## Protein content of human SW620 colorectal adenocarcinoma cells engineered to express HLA-A*03:01, vehicle-treated [1-408 of 6539]

SW620 is a catalogue human colorectal adenocarcinoma line derived from a lymph-node metastasis and carries a KRAS G12V mutation. Here the cells were engineered to present peptides on the class I molecule HLA-A*03:01, making them targets for a T-cell receptor that recognises the KRAS G12V neoantigen. These cells received only DMSO, the vehicle used in the chemotherapy experiment, and whole-cell lysates were digested with trypsin and measured by data-independent acquisition.

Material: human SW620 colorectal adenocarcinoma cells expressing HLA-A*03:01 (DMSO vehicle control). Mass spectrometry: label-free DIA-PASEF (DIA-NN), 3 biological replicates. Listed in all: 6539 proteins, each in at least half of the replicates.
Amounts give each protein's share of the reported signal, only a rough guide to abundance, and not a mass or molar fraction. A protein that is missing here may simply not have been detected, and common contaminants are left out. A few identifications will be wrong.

1. H4C1 – Histone H4  1.1%
2. H2AX – Histone H2AX  1.1%
3. H3-3A – Histone H3.3  0.86%
4. ACTB – Actin, cytoplasmic 1  0.8%
5. H2BC26 – Histone H2B type 3-B  0.78%
6. ACTBL2 – Beta-actin-like protein 2  0.66%
7. H1-4 – Histone H1.4  0.65%
8. RPS27A – Ubiquitin-ribosomal protein eS31 fusion protein  0.61%
9. KRT8 – Keratin, type II cytoskeletal 8  0.6%
10. HNRNPA2B1 – Heterogeneous nuclear ribonucleoproteins A2/B1  0.58%
11. PPIA – Peptidyl-prolyl cis-trans isomerase A  0.57%
12. PFN1 – Profilin-1  0.56%
13. EEF1A2 – Elongation factor 1-alpha 2  0.56%
14. H2BC18/H2BC5/H2BC4/… – Histone H2B type 2-F  0.56%
15. H1-5 – Histone H1.5  0.53%
16. GAPDH – Glyceraldehyde-3-phosphate dehydrogenase  0.52%
17. CFL1 – Cofilin-1  0.52%
18. TUBA1C – Tubulin alpha-1C chain  0.51%
19. TUBA4A – Tubulin alpha-4A chain  0.51%
20. HSP90AB1 – Heat shock protein HSP 90-beta  0.5%
21. KRT18 – Keratin, type I cytoskeletal 18  0.49%
22. HSP90AA1 – Heat shock protein HSP 90-alpha  0.48%
23. ENO1 – Alpha-enolase  0.44%
24. LDHB – L-lactate dehydrogenase B chain  0.43%
25. HNRNPA1 – Heterogeneous nuclear ribonucleoprotein A1  0.42%
26. TUBB – Tubulin beta chain  0.42%
27. EEF1A1 – Elongation factor 1-alpha 1  0.39%
28. HSPA8 – Heat shock cognate 71 kDa protein  0.38%
29. TRAP1 – Heat shock protein 75 kDa, mitochondrial  0.38%
30. LDHA – L-lactate dehydrogenase A chain  0.37%
31. NPM1 – Nucleophosmin  0.36%
32. TUBB3 – Tubulin beta-3 chain  0.36%
33. PKM – Pyruvate kinase PKM  0.34%
34. PTMA – Prothymosin alpha  0.34%
35. HSPA5 – Endoplasmic reticulum chaperone BiP  0.33%
36. YWHAE – 14-3-3 protein epsilon  0.33%
37. HSPD1 – 60 kDa heat shock protein, mitochondrial  0.32%
38. TUBB6 – Tubulin beta-6 chain  0.31%
39. HSP90B1 – Endoplasmin  0.31%
40. SLC25A5 – ADP/ATP translocase 2  0.3%
41. KRT19 – Keratin, type I cytoskeletal 19  0.3%
42. PGK1 – Phosphoglycerate kinase 1  0.3%
43. EIF4A1 – Eukaryotic initiation factor 4A-I  0.29%
44. HNRNPA3 – Heterogeneous nuclear ribonucleoprotein A3  0.29%
45. HSPE1 – 10 kDa heat shock protein, mitochondrial  0.29%
46. TPI1 – Triosephosphate isomerase  0.29%
47. TXN – Thioredoxin  0.28%
48. NME1 – Nucleoside diphosphate kinase A  0.25%
49. HNRNPC – Heterogeneous nuclear ribonucleoproteins C1/C2  0.25%
50. PRDX1 – Peroxiredoxin-1  0.24%
51. HNRNPK – Heterogeneous nuclear ribonucleoprotein K  0.24%
52. MDH2 – Malate dehydrogenase, mitochondrial  0.24%
53. RPS16 – Small ribosomal subunit protein uS9  0.24%
54. RAN – GTP-binding nuclear protein Ran  0.23%
55. EIF5A – Eukaryotic translation initiation factor 5A-1  0.22%
56. C1QBP – Complement component 1 Q subcomponent-binding protein, mitochondrial  0.22%
57. NCL – Nucleolin  0.21%
58. YWHAH – 14-3-3 protein eta  0.21%
59. SET – Protein SET  0.21%
60. HNRNPU – Heterogeneous nuclear ribonucleoprotein U  0.21%
61. RPS25 – Small ribosomal subunit protein eS25  0.2%
62. HNRNPH1 – Heterogeneous nuclear ribonucleoprotein H  0.2%
63. ALBU  0.2%
64. GSTP1 – Glutathione S-transferase P  0.2%
65. RPL27A – Large ribosomal subunit protein uL15  0.19%
66. RAB10 – Ras-related protein Rab-10  0.19%
67. DDX5 – Probable ATP-dependent RNA helicase DDX5  0.19%
68. RPS28 – Small ribosomal subunit protein eS28  0.19%
69. SFPQ – Splicing factor, proline- and glutamine-rich  0.19%
70. EEF2 – Elongation factor 2  0.19%
71. RPSA – Small ribosomal subunit protein uS2  0.18%
72. RPL23A – Large ribosomal subunit protein uL23  0.18%
73. H1-2 – Histone H1.2  0.18%
74. RPL7 – Large ribosomal subunit protein uL30  0.17%
75. TAF15 – TATA-binding protein-associated factor 2N  0.17%
76. RPL22 – Large ribosomal subunit protein eL22  0.17%
77. RPS3 – Small ribosomal subunit protein uS3  0.16%
78. RPL7A – Large ribosomal subunit protein eL8  0.16%
79. RPL11 – Large ribosomal subunit protein uL5  0.16%
80. RPS13 – Small ribosomal subunit protein uS15  0.16%
81. DDX39B – Spliceosome RNA helicase DDX39B  0.16%
82. PPIB – Peptidyl-prolyl cis-trans isomerase B  0.16%
83. DNAJA1 – DnaJ homolog subfamily A member 1  0.16%
84. RPL27 – Large ribosomal subunit protein eL27  0.16%
85. RPS8 – Small ribosomal subunit protein eS8  0.16%
86. ANXA2 – Annexin A2  0.16%
87. PCBP2 – Poly(rC)-binding protein 2  0.16%
88. TUBB4B – Tubulin beta-4B chain  0.16%
89. FTSJ3 – pre-rRNA 2'-O-ribose RNA methyltransferase FTSJ3  0.16%
90. RPL4 – Large ribosomal subunit protein uL4  0.16%
91. ACTN4 – Alpha-actinin-4  0.16%
92. ARF4 – ADP-ribosylation factor 4  0.16%
93. RPS6 – Small ribosomal subunit protein eS6  0.16%
94. RPS4X – Small ribosomal subunit protein eS4, X isoform  0.16%
95. SP100 – Nuclear autoantigen Sp-100  0.15%
96. RPL31 – Large ribosomal subunit protein eL31  0.15%
97. RPS18 – Small ribosomal subunit protein uS13  0.15%
98. MACROH2A2 – Core histone macro-H2A.2  0.15%
99. EZR – Ezrin  0.15%
100. EEF1G – Elongation factor 1-gamma  0.15%
101. RPL12 – Large ribosomal subunit protein uL11  0.15%
102. HNRNPF – Heterogeneous nuclear ribonucleoprotein F  0.15%
103. HNRNPD – Heterogeneous nuclear ribonucleoprotein D0  0.15%
104. HMGB1 – High mobility group protein B1  0.15%
105. HSPA9 – Stress-70 protein, mitochondrial  0.14%
106. HNRNPM – Heterogeneous nuclear ribonucleoprotein M  0.14%
107. ALDOA – Fructose-bisphosphate aldolase A  0.14%
108. RPL14 – Large ribosomal subunit protein eL14  0.14%
109. RPL18 – Large ribosomal subunit protein eL18  0.14%
110. NME2 – Nucleoside diphosphate kinase B  0.14%
111. HNRNPR – Heterogeneous nuclear ribonucleoprotein R  0.14%
112. CCT8 – T-complex protein 1 subunit theta  0.14%
113. SRSF1 – Serine/arginine-rich splicing factor 1  0.14%
114. CLIC1 – Chloride intracellular channel protein 1  0.14%
115. PRDX6 – Peroxiredoxin-6  0.14%
116. RAB14 – Ras-related protein Rab-14  0.14%
117. RPS23 – Small ribosomal subunit protein uS12  0.14%
118. RPS9 – Small ribosomal subunit protein uS4  0.13%
119. VIM – Vimentin  0.13%
120. RPS2 – Small ribosomal subunit protein uS5  0.13%
121. RPLP0 – Large ribosomal subunit protein uL10  0.13%
122. DNAJC2 – DnaJ homolog subfamily C member 2  0.13%
123. HMGA1 – High mobility group protein HMG-I/HMG-Y  0.13%
124. HNRNPDL – Heterogeneous nuclear ribonucleoprotein D-like  0.13%
125. RACK1 – Small ribosomal subunit protein RACK1  0.13%
126. GOT2 – Aspartate aminotransferase, mitochondrial  0.13%
127. RBMX – RNA-binding motif protein, X chromosome  0.13%
128. NONO – Non-POU domain-containing octamer-binding protein  0.13%
129. RPL35 – Large ribosomal subunit protein uL29  0.13%
130. SRSF7 – Serine/arginine-rich splicing factor 7  0.13%
131. YWHAZ – 14-3-3 protein zeta/delta  0.12%
132. PCBP1 – Poly(rC)-binding protein 1  0.12%
133. MTHFD1L – Monofunctional C1-tetrahydrofolate synthase, mitochondrial  0.12%
134. AHCY – Adenosylhomocysteinase  0.12%
135. PHB2 – Prohibitin-2  0.12%
136. RPS19 – Small ribosomal subunit protein eS19  0.12%
137. RPL23 – Large ribosomal subunit protein uL14  0.12%
138. H2AZ1/H2AZ2 – Histone H2A.Z  0.12%
139. SNRPD3 – Small nuclear ribonucleoprotein Sm D3  0.12%
140. XRCC5 – X-ray repair cross-complementing protein 5  0.12%
141. RPS3A – Small ribosomal subunit protein eS1  0.12%
142. PHB1 – Prohibitin 1  0.12%
143. HMGN2 – Non-histone chromosomal protein HMG-17  0.12%
144. YWHAB – 14-3-3 protein beta/alpha  0.12%
145. RPS14 – Small ribosomal subunit protein uS11  0.12%
146. RPS15A – Small ribosomal subunit protein uS8  0.12%
147. H2AC21 – Histone H2A type 2-B  0.12%
148. MYO1C – Unconventional myosin-Ic  0.12%
149. UBA1 – Ubiquitin-like modifier-activating enzyme 1  0.12%
150. RPL13 – Large ribosomal subunit protein eL13  0.12%
151. EEF1B2 – Elongation factor 1-beta  0.12%
152. PEBP1 – Phosphatidylethanolamine-binding protein 1  0.12%
153. RPL26 – Large ribosomal subunit protein uL24  0.12%
154. XRCC6 – X-ray repair cross-complementing protein 6  0.11%
155. PDIA3 – Protein disulfide-isomerase A3  0.11%
156. RPL13A – Large ribosomal subunit protein uL13  0.11%
157. STIP1 – Stress-induced-phosphoprotein 1  0.11%
158. PSMA7 – Proteasome subunit alpha type-7  0.11%
159. SUB1 – Activated RNA polymerase II transcriptional coactivator p15  0.11%
160. DDX21 – Nucleolar RNA helicase 2  0.11%
161. FABP5 – Fatty acid-binding protein 5  0.11%
162. LCP1 – Plastin-2  0.11%
163. ARHGDIA – Rho GDP-dissociation inhibitor 1  0.11%
164. RPS7 – Small ribosomal subunit protein eS7  0.11%
165. RPL6 – Large ribosomal subunit protein eL6  0.11%
166. SRSF6 – Serine/arginine-rich splicing factor 6  0.11%
167. RPL24 – Large ribosomal subunit protein eL24  0.1%
168. RPL37A – Large ribosomal subunit protein eL43  0.1%
169. ATP5F1B – ATP synthase F(1) complex subunit beta, mitochondrial  0.1%
170. P4HB – Protein disulfide-isomerase  0.1%
171. CCT3 – T-complex protein 1 subunit gamma  0.1%
172. RPS26 – Small ribosomal subunit protein eS26  0.1%
173. VDAC3 – Non-selective voltage-gated ion channel VDAC3  0.1%
174. KHDRBS1 – KH domain-containing, RNA-binding, signal transduction-associated protein 1  0.1%
175. SNRPB/SNRPN – Small nuclear ribonucleoprotein-associated proteins B and B'  0.1%
176. RPL10A – Large ribosomal subunit protein uL1  0.1%
177. PDCD6IP – Programmed cell death 6-interacting protein  0.1%
178. PA2G4 – Proliferation-associated protein 2G4  0.1%
179. RPL3 – Large ribosomal subunit protein uL3  0.1%
180. MIF – Macrophage migration inhibitory factor  0.1%
181. GDI2 – Rab GDP dissociation inhibitor beta  0.1%
182. RPL17 – Large ribosomal subunit protein uL22  0.1%
183. SUMO3 – Small ubiquitin-related modifier 3  0.099%
184. ALDH18A1 – Delta-1-pyrroline-5-carboxylate synthase  0.099%
185. LGALS1 – Galectin-1  0.099%
186. RBBP7 – Histone-binding protein RBBP7  0.098%
187. SHMT2 – Serine hydroxymethyltransferase, mitochondrial  0.097%
188. RPL34 – Large ribosomal subunit protein eL34  0.097%
189. PPA2 – Inorganic pyrophosphatase 2, mitochondrial  0.097%
190. VDAC2 – Non-selective voltage-gated ion channel VDAC2  0.097%
191. RPL8 – Large ribosomal subunit protein uL2  0.097%
192. PTBP1 – Polypyrimidine tract-binding protein 1  0.097%
193. PPA1 – Inorganic pyrophosphatase  0.096%
194. YBX1 – Y-box-binding protein 1  0.096%
195. ATP5F1A – ATP synthase F(1) complex subunit alpha, mitochondrial  0.096%
196. RPL10 – Large ribosomal subunit protein uL16  0.095%
197. TCP1 – T-complex protein 1 subunit alpha  0.095%
198. TKT – Transketolase  0.094%
199. PRDX2 – Peroxiredoxin-2  0.093%
200. NQO1 – NAD(P)H dehydrogenase [quinone] 1  0.092%
201. PARK7 – Parkinson disease protein 7  0.092%
202. K1C15  0.092%
203. TXNDC17 – Thioredoxin domain-containing protein 17  0.092%
204. ENO3 – Beta-enolase  0.092%
205. SOD1 – Superoxide dismutase [Cu-Zn]  0.091%
206. RPS20 – Small ribosomal subunit protein uS10  0.091%
207. HSPB1 – Heat shock protein beta-1  0.091%
208. RPL5 – Large ribosomal subunit protein uL18  0.091%
209. CLDN1 – Claudin-1  0.091%
210. HNRNPL – Heterogeneous nuclear ribonucleoprotein L  0.091%
211. NACA – Nascent polypeptide-associated complex subunit alpha, muscle-specific form  0.09%
212. RPL19 – Large ribosomal subunit protein eL19  0.09%
213. ARF5 – ADP-ribosylation factor 5  0.089%
214. RPL9 – Large ribosomal subunit protein uL6  0.089%
215. MYH9 – Myosin-9  0.089%
216. RPL38 – Large ribosomal subunit protein eL38  0.089%
217. PRDX3 – Thioredoxin-dependent peroxide reductase, mitochondrial  0.089%
218. PAICS – Bifunctional phosphoribosylaminoimidazole carboxylase/phosphoribosylaminoimidazole succinocarboxamide synthetase  0.089%
219. TPM4 – Tropomyosin alpha-4 chain  0.087%
220. CCT6A – T-complex protein 1 subunit zeta  0.087%
221. EIF4A3 – Eukaryotic initiation factor 4A-III  0.087%
222. CCT7 – T-complex protein 1 subunit eta  0.087%
223. CS – Citrate synthase, mitochondrial  0.087%
224. HMGB2 – High mobility group protein B2  0.086%
225. SRP14 – Signal recognition particle 14 kDa protein  0.085%
226. VCP – Transitional endoplasmic reticulum ATPase  0.085%
227. RPL28 – Large ribosomal subunit protein eL28  0.085%
228. CCT4 – T-complex protein 1 subunit delta  0.085%
229. RPS11 – Small ribosomal subunit protein uS17  0.084%
230. RPS24 – Small ribosomal subunit protein eS24  0.084%
231. HMGN4 – High mobility group nucleosome-binding domain-containing protein 4  0.084%
232. ANP32A – Acidic leucine-rich nuclear phosphoprotein 32 family member A  0.084%
233. SLC1A5 – Neutral amino acid transporter B(0)  0.084%
234. CANX – Calnexin  0.083%
235. PCNA – Proliferating cell nuclear antigen  0.083%
236. EEF1D – Elongation factor 1-delta  0.083%
237. TAGLN2 – Transgelin-2  0.083%
238. RPL21 – Large ribosomal subunit protein eL21  0.082%
239. RPL35A – Large ribosomal subunit protein eL33  0.081%
240. TLN1 – Talin-1  0.081%
241. NUP42 – Nucleoporin NUP42  0.081%
242. RAB7A – Ras-related protein Rab-7a  0.081%
243. TRIM28 – Transcription intermediary factor 1-beta  0.081%
244. CBX3 – Chromobox protein homolog 3  0.08%
245. HNRNPH3 – Heterogeneous nuclear ribonucleoprotein H3  0.08%
246. TALDO1 – Transaldolase  0.08%
247. SLC25A3 – Solute carrier family 25 member 3  0.08%
248. PABPC1 – Polyadenylate-binding protein 1  0.08%
249. ANXA5 – Annexin A5  0.079%
250. SRSF2 – Serine/arginine-rich splicing factor 2  0.078%
251. ACTG2 – Actin, gamma-enteric smooth muscle  0.078%
252. GNAS – Guanine nucleotide-binding protein G(s) subunit alpha isoforms short  0.078%
253. ARF3 – ADP-ribosylation factor 3  0.077%
254. PSAT1 – Phosphoserine aminotransferase  0.077%
255. CALR – Calreticulin  0.077%
256. TUFM – Elongation factor Tu, mitochondrial  0.076%
257. YWHAQ – 14-3-3 protein theta  0.076%
258. SSB – Lupus La protein  0.075%
259. ILF2 – Interleukin enhancer-binding factor 2  0.075%
260. SYNCRIP – Heterogeneous nuclear ribonucleoprotein Q  0.075%
261. FKBP1A – Peptidyl-prolyl cis-trans isomerase FKBP1A  0.075%
262. SSBP1 – Single-stranded DNA-binding protein, mitochondrial  0.073%
263. MACROH2A1 – Core histone macro-H2A.1  0.073%
264. LMNA – Prelamin-A/C  0.072%
265. ST13 – Hsc70-interacting protein  0.072%
266. CCT2 – T-complex protein 1 subunit beta  0.072%
267. FAU – Ubiquitin-like FUBI-ribosomal protein eS30 fusion protein  0.072%
268. ANP32B – Acidic leucine-rich nuclear phosphoprotein 32 family member B  0.071%
269. MSN – Moesin  0.07%
270. EIF1AX – Eukaryotic translation initiation factor 1A, X-chromosomal  0.069%
271. MT-CO2 – Cytochrome c oxidase subunit 2  0.069%
272. GCN1 – Stalled ribosome sensor GCN1  0.069%
273. VDAC1 – Non-selective voltage-gated ion channel VDAC1  0.068%
274. CSE1L – Exportin-2  0.068%
275. RAB5A – Ras-related protein Rab-5A  0.068%
276. SNRPD2 – Small nuclear ribonucleoprotein Sm D2  0.068%
277. GPI – Glucose-6-phosphate isomerase  0.067%
278. DHX9 – ATP-dependent RNA helicase A  0.067%
279. SAR1A – Small COPII coat GTPase SAR1A  0.067%
280. PDIA4 – Protein disulfide-isomerase A4  0.067%
281. ETFB – Electron transfer flavoprotein subunit beta  0.067%
282. RPS5 – Small ribosomal subunit protein uS7  0.067%
283. PABPC4 – Polyadenylate-binding protein 4  0.066%
284. TOP2B – DNA topoisomerase 2-beta  0.066%
285. ACAT1 – Acetyl-CoA acetyltransferase, mitochondrial  0.066%
286. GANAB – Neutral alpha-glucosidase AB  0.066%
287. RPL15 – Large ribosomal subunit protein eL15  0.066%
288. RPS12 – Small ribosomal subunit protein eS12  0.066%
289. KARS1 – Lysine--tRNA ligase  0.066%
290. GARS1 – Glycine--tRNA ligase  0.065%
291. YWHAG – 14-3-3 protein gamma  0.065%
292. ETFA – Electron transfer flavoprotein subunit alpha, mitochondrial  0.065%
293. RBP1 – Retinol-binding protein 1  0.065%
294. SNRPGP15/SNRPG – Putative small nuclear ribonucleoprotein G-like protein 15  0.064%
295. SLC25A6 – ADP/ATP translocase 3  0.064%
296. PCBD1 – Pterin-4-alpha-carbinolamine dehydratase  0.064%
297. EIF4B – Eukaryotic translation initiation factor 4B  0.064%
298. EFTUD2 – 116 kDa U5 small nuclear ribonucleoprotein component  0.064%
299. MYL12B/MYL12A – Myosin regulatory light chain 12B  0.064%
300. UBE2I – SUMO-conjugating enzyme UBC9  0.063%
301. RAB20 – Ras-related protein Rab-20  0.063%
302. RALY – RNA-binding protein Raly  0.063%
303. RPS10 – Small ribosomal subunit protein eS10  0.062%
304. ACIN1 – Apoptotic chromatin condensation inducer in the nucleus  0.062%
305. RPL29 – Large ribosomal subunit protein eL29  0.062%
306. DOCK6 – Dedicator of cytokinesis protein 6  0.062%
307. H3-4 – Histone H3.1t  0.061%
308. AARS2 – Alanine--tRNA ligase, mitochondrial  0.061%
309. RPL30 – Large ribosomal subunit protein eL30  0.061%
310. MDH1 – Malate dehydrogenase, cytoplasmic  0.06%
311. AARS1 – Alanine--tRNA ligase, cytoplasmic  0.06%
312. UBE2N – Ubiquitin-conjugating enzyme E2 N  0.06%
313. SRSF3 – Serine/arginine-rich splicing factor 3  0.06%
314. PRMT1 – Protein arginine N-methyltransferase 1  0.06%
315. STMN1 – Stathmin  0.06%
316. ASNS – Asparagine synthetase [glutamine-hydrolyzing]  0.06%
317. FBL – rRNA 2'-O-methyltransferase fibrillarin  0.06%
318. RPS17 – Small ribosomal subunit protein eS17  0.059%
319. ANXA3 – Annexin A3  0.059%
320. RAB18 – Ras-related protein Rab-18  0.059%
321. RPS27 – Small ribosomal subunit protein eS27  0.059%
322. RPL18A – Large ribosomal subunit protein eL20  0.059%
323. RAB11B – Ras-related protein Rab-11B  0.059%
324. PSMA4 – Proteasome subunit alpha type-4  0.058%
325. EIF4H – Eukaryotic translation initiation factor 4H  0.058%
326. XRN2 – 5'-3' exoribonuclease 2  0.058%
327. TPM1 – Tropomyosin alpha-1 chain  0.058%
328. RPL36 – Large ribosomal subunit protein eL36  0.058%
329. AK2 – Adenylate kinase 2, mitochondrial  0.058%
330. NUP98 – Nuclear pore complex protein Nup98-Nup96  0.058%
331. ALDOC – Fructose-bisphosphate aldolase C  0.058%
332. HSPA4 – Heat shock 70 kDa protein 4  0.058%
333. ALYREF – THO complex subunit 4  0.057%
334. RPS21 – Small ribosomal subunit protein eS21  0.057%
335. CAPZA2 – F-actin-capping protein subunit alpha-2  0.057%
336. PGAM1 – Phosphoglycerate mutase 1  0.057%
337. SKIC3 – Superkiller complex protein 3  0.057%
338. TARS1 – Threonine--tRNA ligase 1, cytoplasmic  0.057%
339. ABCB6 – ATP-binding cassette sub-family B member 6  0.056%
340. ILF3 – Interleukin enhancer-binding factor 3  0.056%
341. HNRNPA0 – Heterogeneous nuclear ribonucleoprotein A0  0.056%
342. SND1 – Staphylococcal nuclease domain-containing protein 1  0.056%
343. ERP29 – Endoplasmic reticulum resident protein 29  0.056%
344. EIF6 – Eukaryotic translation initiation factor 6  0.056%
345. EWSR1 – RNA-binding protein EWS  0.056%
346. RANBP1 – Ran-specific GTPase-activating protein  0.056%
347. DDX3X – ATP-dependent RNA helicase DDX3X  0.056%
348. APEX1 – DNA repair nuclease/redox regulator APEX1  0.055%
349. RCOR2 – REST corepressor 2  0.055%
350. MATR3 – Matrin-3  0.055%
351. NUDC – Nuclear migration protein nudC  0.054%
352. UBE2D3 – Ubiquitin-conjugating enzyme E2 D3  0.054%
353. FKBP4 – Peptidyl-prolyl cis-trans isomerase FKBP4  0.054%
354. AIFM1 – Apoptosis-inducing factor 1, mitochondrial  0.054%
355. SNRPD1 – Small nuclear ribonucleoprotein Sm D1  0.053%
356. MYL9 – Myosin regulatory light polypeptide 9  0.053%
357. NAP1L1 – Nucleosome assembly protein 1-like 1  0.052%
358. HSD17B10 – 3-hydroxyacyl-CoA dehydrogenase type-2  0.052%
359. PRDX5 – Peroxiredoxin-5, mitochondrial  0.052%
360. LGALS3 – Galectin-3  0.052%
361. FUBP3 – Far upstream element-binding protein 3  0.052%
362. PHGDH – D-3-phosphoglycerate dehydrogenase  0.051%
363. PGD – 6-phosphogluconate dehydrogenase, decarboxylating  0.051%
364. GNB1 – Guanine nucleotide-binding protein G(I)/G(S)/G(T) subunit beta-1  0.051%
365. SERBP1 – SERPINE1 mRNA-binding protein 1  0.051%
366. BSG – Basigin  0.051%
367. PAFAH1B2 – Platelet-activating factor acetylhydrolase IB subunit alpha2  0.051%
368. CCT5 – T-complex protein 1 subunit epsilon  0.051%
369. EIF3G – Eukaryotic translation initiation factor 3 subunit G  0.051%
370. RAB6A – Ras-related protein Rab-6A  0.051%
371. FEN1 – Flap endonuclease 1  0.05%
372. RUVBL2 – RuvB-like 2  0.05%
373. PTBP2 – Polypyrimidine tract-binding protein 2  0.05%
374. COX4I1 – Cytochrome c oxidase subunit 4 isoform 1, mitochondrial  0.05%
375. LASP1 – LIM and SH3 domain protein 1  0.05%
376. TMPO – Lamina-associated polypeptide 2, isoform alpha  0.05%
377. PRKCSH – Glucosidase 2 subunit beta  0.05%
378. LRRC59 – Leucine-rich repeat-containing protein 59  0.05%
379. DDOST – Dolichyl-diphosphooligosaccharide--protein glycosyltransferase 48 kDa subunit  0.05%
380. CTSD – Cathepsin D  0.049%
381. RUVBL1 – RuvB-like 1  0.049%
382. OLA1 – Obg-like ATPase 1  0.049%
383. TRA2B – Transformer-2 protein homolog beta  0.049%
384. CDK12 – Cyclin-dependent kinase 12  0.049%
385. FKBP3 – Peptidyl-prolyl cis-trans isomerase FKBP3  0.049%
386. PARP1 – Poly [ADP-ribose] polymerase 1  0.049%
387. LGALS3BP – Galectin-3-binding protein  0.049%
388. HSPH1 – Heat shock protein 105 kDa  0.048%
389. LAMP1 – Lysosome-associated membrane glycoprotein 1  0.048%
390. PSMD10 – 26S proteasome non-ATPase regulatory subunit 10  0.048%
391. DDX52 – Probable ATP-dependent RNA helicase DDX52  0.048%
392. MCM2 – DNA replication licensing factor MCM2  0.048%
393. FSCN1 – Fascin  0.048%
394. EIF2S1 – Eukaryotic translation initiation factor 2 subunit 1  0.048%
395. SLC2A1 – Solute carrier family 2, facilitated glucose transporter member 1  0.048%
396. ATIC – Bifunctional purine biosynthesis protein ATIC  0.047%
397. PSMC3 – 26S proteasome regulatory subunit 6A  0.047%
398. HCFC1 – Host cell factor 1  0.047%
399. SF3B3 – Splicing factor 3B subunit 3  0.047%
400. SNRPA – U1 small nuclear ribonucleoprotein A  0.047%
401. HSPA1A/HSPA1B – Heat shock 70 kDa protein 1A  0.047%
402. TOP1 – DNA topoisomerase 1  0.046%
403. ACTN1 – Alpha-actinin-1  0.046%
404. PTGES3 – Prostaglandin E synthase 3  0.046%
405. HNRNPAB – Heterogeneous nuclear ribonucleoprotein A/B  0.046%
406. FUS – RNA-binding protein FUS  0.046%
407. RPLP2 – Large ribosomal subunit protein P2  0.046%
408. HPRT1 – Hypoxanthine-guanine phosphoribosyltransferase  0.046%

Core histones, actin and linker histones H1.4 and H1.5 lead the ranking, followed by glycolytic enzymes, chaperones and tubulins. The simple-epithelial keratins 8, 18 and 19 also rank high, as expected for a carcinoma of intestinal origin.